# NANP, N-acylneuraminate-9-phosphatase, Homo sapiens [Q8TBE9]

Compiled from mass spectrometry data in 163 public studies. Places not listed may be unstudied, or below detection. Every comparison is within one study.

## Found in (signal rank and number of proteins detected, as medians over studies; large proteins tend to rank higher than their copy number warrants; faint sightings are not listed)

• blood | no. 1400 of 3400 (1 study)
• trophectoderm-like cells | no. 2300 of 8600 (1 study)
• mammary epithelial and breast cancer cell lines | no. 2100 of 4300 (1 study)
• PC-3 cells | no. 3000 of 7900 (2 studies, 2800 to 3200)
• SK-MEL-147 cells | no. 3300 of 8000 (1 study)
• KCNR cells | no. 3500 of 8700 (1 study)
• iPSC-derived macrophages | no. 3600 of 9100 (1 study)
• HepG2 cells | no. 3300 of 7500 (10 studies, middle half 3100 to 3700)
• BLM cells | no. 3400 of 7700 (1 study)
• CCRF-CEM cells | no. 2400 of 3600 (1 study)
• MAST109 cells | no. 3700 of 8700 (1 study)
• SCaBER cells | no. 2900 of 5400 (1 study)
• SW1463 cells | no. 3900 of 8600 (1 study)
• MEG-01 cells | no. 3700 of 7400 (1 study)
• SK-N-BE(2) cells | no. 3800 of 7600 (1 study)
• U2OS cells | no. 3700 of 7400 (9 studies, middle half 3600 to 5000)
• RKO cells | no. 3700 of 7300 (3 studies, 3500 to 5000)
• Jurkat cells | no. 3700 of 7100 (8 studies, middle half 3200 to 4400)
• EA.hy926 cells | no. 3900 of 7900 (2 studies, 3500 to 4300)
• cancer cell lines | no. 3800 of 7300 (1 study)
• HPAC cells | no. 3500 of 6100 (1 study)
• adrenal gland | no. 3600 of 6300 (1 study)
• luminal progenitor cells | no. 3400 of 5800 (1 study)
• HepAD38 cells | no. 3000 of 4400 (1 study)
• IMR-90 cells | no. 3900 of 7500 (1 study)
• Flp-In 293 cells | no. 4000 of 7700 (1 study)
• 143B cells | no. 3100 of 4500 (1 study)
• PSN1 cells | no. 4300 of 8900 (1 study)
• HEK293T cells | no. 4000 of 7600 (10 studies, middle half 3500 to 4500)
• U-937 cells | no. 3600 of 6100 (2 studies, 3600 to 3700)
• mesenchymal stem cells | no. 4000 of 7500 (1 study)
• MIA PaCa-2 cells | no. 4100 of 7700 (2 studies, 3600 to 4500)
• A549 cells (Homo sapiens with Simian adenovirus Y25 with Severe acute respiratory syndrome coronavirus 2) | no. 3700 of 6400 (1 study)
• NCI-H1975 cells | no. 4200 of 7900 (1 study)
• SW1990 cells | no. 3900 of 7000 (1 study)
• LM2 cells | no. 4100 of 7400 (1 study)
• GSC456 glioblastoma stem cells | no. 4000 of 7000 (1 study)
• prostate cancer cells | no. 4700 of 9600 (1 study)
• SW620 cells | no. 3900 of 6800 (3 studies, 3900 to 4600)
• fibroblasts (Homo sapiens with human cytomegalovirus) | no. 3900 of 6600 (1 study)
• MDA-MB-231-LM2 cells | no. 3600 of 5600 (1 study)
• A549 cells | no. 4300 of 7900 (9 studies, middle half 3700 to 5400)
• osteosarcoma cells | no. 4100 of 7100 (1 study)
• AML cells | no. 3900 of 6600 (1 study)
• MOLT-4 cells | no. 3600 of 5600 (2 studies, 3100 to 4100)
• Mast97 cells | no. 4500 of 8700 (1 study)
• fibroblasts (Homo sapiens with Murine respirovirus) | no. 4200 of 7300 (1 study)
• U1 cells (Homo sapiens with Human immunodeficiency virus 1) | no. 3900 of 6400 (1 study)
• T24 cells | no. 4300 of 7700 (2 studies, 3500 to 5200)
• giant cell tumor of bone cells | no. 4100 of 7000 (1 study)
• SaOS-2 cells | no. 4100 of 7000 (1 study)
• A549-hACE2 cells (Homo sapiens with Severe acute respiratory syndrome coronavirus 2) | no. 4100 of 6700 (1 study)
• LPS141 cells | no. 4500 of 8200 (1 study)
• SW480 cells | no. 4500 of 8200 (4 studies, 3900 to 6400)
• iPSC-derived microglia | no. 4000 of 6500 (1 study)
• A549-hACE2 cells | no. 4100 of 6700 (1 study)
• dermal fibroblasts | no. 4300 of 7500 (2 studies, 4000 to 4600)
• MelJuSo cells | no. 4100 of 6700 (1 study)
• SUM159PT cells | no. 4200 of 6800 (2 studies, 3900 to 4500)
• MDA-MB-231 cells | no. 4100 of 6500 (10 studies, middle half 3700 to 4400)
• bone marrow mesenchymal stem cells | no. 4300 of 7100 (1 study)
• A2780 cells | no. 4400 of 7300 (1 study)
• LNCaP cells | no. 4500 of 7700 (2 studies, 3500 to 5500)
• MCF7 cells | no. 4600 of 7900 (6 studies, 3800 to 5600)
• GAMG cells | no. 4200 of 6600 (1 study)
• SK-MEL-2 cells | no. 4600 of 8000 (1 study)
• MM.1S cells | no. 4700 of 8300 (1 study)
• NCI-H2030 cells | no. 4600 of 7900 (1 study)
• MCF10A cells | no. 3900 of 5600 (1 study)
• HMC3 cells | no. 4700 of 8200 (1 study)
• AsPC-1 cells | no. 4300 of 6700 (1 study)
• THP-1 macrophages | no. 4400 of 7100 (1 study)
• osteoblasts | no. 4400 of 7100 (1 study)
• HEK293 Flp-In cells | no. 4800 of 8400 (1 study)
• lymphoma cell lines | no. 5100 of 9100 (1 study)
• K562 cells | no. 4600 of 7500 (5 studies, 2700 to 5200)
• DLD-1 cells | no. 5000 of 8900 (3 studies, 4100 to 6600)
• fibroblasts | no. 4600 of 7500 (2 studies, 4100 to 5100)
• HEK293 cells | no. 4600 of 7400 (4 studies, 4000 to 5600)
• THP-1 macrophages (Homo sapiens with Vaccinia virus) | no. 4600 of 7200 (1 study)
• NALM-6 cells | no. 4900 of 8100 (1 study)
• induced pluripotent stem cells | no. 5100 of 8700 (2 studies, 3900 to 6300)
• BT-474 cells | no. 4900 of 8000 (2 studies, 3100 to 6700)
• Merkel cell carcinoma xenograft tumor (Homo sapiens with Mus musculus) | no. 5700 of 11000 (1 study)
• organotypic epidermis | no. 4500 of 6700 (1 study)
• THP-1 cells | no. 4400 of 6500 (2 studies, 4000 to 4900)
• HAP1 cells | no. 5000 of 8100 (4 studies, 4200 to 5600)
• KM12SM cells | no. 4500 of 6700 (1 study)
• LS1034 cells | no. 4900 of 7900 (1 study)
• HCT116 cells | no. 4900 of 7800 (5 studies, 3900 to 7200)
• T-REx-293 cells | no. 5300 of 8900 (1 study)
• PANC-1 cells | no. 5100 of 8200 (2 studies, 4900 to 5300)
• Huh7 cells | no. 5600 of 9800 (3 studies, 5600 to 6700)
• A431 cells | no. 5100 of 8000 (2 studies, 4800 to 5500)
• BT-549 cells | no. 5000 of 7500 (1 study)
• melanoma cells | no. 5100 of 7400 (1 study)
• A549 cells (Homo sapiens with Influenza A virus) | no. 5400 of 8600 (3 studies, 2900 to 5800)
• SH-SY5Y cells | no. 5600 of 9000 (4 studies, 4500 to 6200)
• microglia | no. 5000 of 7200 (1 study)
• MD55A3 cells | no. 5300 of 7700 (1 study)
• HMy2.C1R cells | no. 5300 of 7700 (1 study)
• A375 cells | no. 5500 of 8100 (3 studies, 3800 to 5700)
• SK-MEL-28 cells | no. 6300 of 11000 (1 study)
• HFFF-TERT fibroblasts (Homo sapiens with Human betaherpesvirus 5) | no. 5400 of 7800 (1 study)
• MDA-MB-468 cells | no. 6500 of 11000 (1 study)
• LP-1 cells | no. 5600 of 8100 (1 study)
• HT-29 cells | no. 6200 of 9400 (2 studies, 6100 to 6200)
• mobilized peripheral blood CD34+ cells | no. 5800 of 8300 (1 study)
• NCI-H660 cells | no. 6400 of 9500 (1 study)
• kidney tubular epithelial cells | no. 6300 of 9200 (1 study)
• SNU-C5 cells (Homo sapiens with Escherichia coli) | no. 6300 of 9100 (1 study)
• 1321N1 cells | no. 6900 of 11000 (1 study)
• colorectal tumor | no. 6800 of 10000 (1 study)
• LS180 cells | no. 7400 of 11000 (1 study)

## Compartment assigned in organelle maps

• cytosol | U2OS cells, NCI-H727 cells, HEK293 cells, SGBS adipocytes, SGBS preadipocytes

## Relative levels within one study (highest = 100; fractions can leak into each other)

• SK-MEL-3 cells 100, SH-4 cells 70, RPMI-7951 cells 47, G-361 cells 42, down to SK-MEL-1 cells 26
• DND-41 cells 100, ALL-SIL cells 73, BE-13 cells 73, PEER cells 73, down to ALL-PO cells 21
• HepG2 cells 100, HuH-6 cells 55, HLF cells 53, HLE cells 49, down to SNU-387 cells 20
• SK-MEL-147 cells 100, Jurkat cells 95, BLM cells 89, NCI-H1975 cells 63, down to K562 cells 41
• HepG2 cells 100, Huh-6 cells 55, HLF cells 52, HLE cells 49, down to PH5CH-LTm cells 10

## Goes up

• patient-derived GNS166 glioma stem cells cultured as adherent neural stem cell cultures | 5 µM FRB44 vs untreated | 2.1-fold (n=4)
• patient-derived GNS166 glioma stem cells cultured as adherent neural stem cell cultures | 5 µM FRB56 vs untreated | 1.8-fold (n=4)
• human Ff-I01 iPSCs differentiated into hepatocyte-like cells in 2D culture | day 4 of differentiation vs day 0 iPSCs | 2.4-fold (n=2)
• human MCF7 breast cancer cells | long-term estrogen-deprived (LTED) vs parental, both serum-starved and unstimulated | 1.6-fold (n=3)
• human MCF7 breast cancer cells | long-term estrogen-deprived (LTED) cells in their own estrogen-free medium vs parental cells in normal medium | 1.5-fold (n=3)
• human SK-N-BE2 neuroblastoma cells expressing Cas9 | MPP8 knockout vs non-targeting control | quantified only in MPP8 knockout (n=3)

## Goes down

• cultured human cells | FBL knockdown vs scrambled control, 96 h | 1.5-fold (n=3)
• human HEK293T cells | chronic heat stress 39 °C for 4 days vs 37 °C, wild type | 1.6-fold (n=3)
• human imBMEP-A immortalized bone marrow erythroid progenitor cells | day 7 vs day 0 of differentiation | 4-fold (n=8)
• human iPSC-derived cells carrying doxycycline-inducible NGN2, cultured feeder-free | day 7 of neuronal induction vs undifferentiated iPSCs | quantified only in iPSC (n=3)
• human induced pluripotent stem cells 201B7 vs human dermal fibroblasts HDF1388 in culture | iPSC 201B7 vs parental dermal fibroblasts | 1.8-fold (n=3)
• human Ff-I01 iPSCs differentiated into hepatocyte-like cells in 2D culture | day 11 of differentiation vs day 0 iPSCs | 1.8-fold (n=3)
• human Ff-I01 iPSCs differentiated into hepatocyte-like cells in 2D culture | day 13 of differentiation vs day 0 iPSCs | 1.9-fold (n=3)
• human Ff-I01 iPSCs differentiated into hepatocyte-like cells in 2D culture | day 17 of differentiation vs day 0 iPSCs | 2.1-fold (n=2)
• human Jurkat T cells | activation for 18 h vs unstimulated | 1.6-fold (n=3)
• human LX2 hepatic stellate cells | A-83-01 vs no inhibitor, both with TGFb | 1.5-fold (n=3)
• human MDA-MB-231 triple-negative breast cancer cells | radioresistant vs parental (radiosensitive) | 1.8-fold (n=3)
• human PANC-1 pancreatic cancer cells | PRLX-93936 (500 nM, 10 h) vs DMSO | 1.8-fold (n=3)
• human PC-3 prostate cancer cells | long-term zinc treatment vs untreated | 1.9-fold (n=3)
• human ReNcell neural stem cells differentiated into neurons | day 3 vs day 0 of neuronal induction, 2D culture | 1.9-fold (n=2)
• human ReNcell neural stem cells differentiated into neurons | day 8 vs day 0 of neuronal induction, 2D culture | 1.9-fold (n=2)
• human ReNcell neural stem cells differentiated into neurons | day 18 vs day 0 of neuronal induction, 2D culture | 1.5-fold (n=2)

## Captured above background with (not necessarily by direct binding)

• streptavidin pull-downs from human HEK293T (Flp-In T-REx 293) cells with tetracycline-induced expression of the biotin ligase BirA*, grown with biotin | PSMA4-BirA* pull-down vs BirA* alone | 2.6-fold (n=4)
• streptavidin pull-downs from human cells with doxycycline-induced NRAS Q61R expression after 14 days of senescence induction | 673A-MA probe pull-down vs DMSO no-probe control | quantified only in 673A-MA probe (n=4)

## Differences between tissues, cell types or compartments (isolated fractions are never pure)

• Homo sapiens CD4+ T cells | nucleus vs cytosol, resting cells | 4-fold lower (n=3)
• Homo sapiens CD4+ T cells | membrane/organelle fraction vs cytosol, resting cells | 2.4-fold lower (n=3)
• Homo sapiens | HepG2 cells vs PH5CH hepatocytes | 2.7-fold higher (n=3)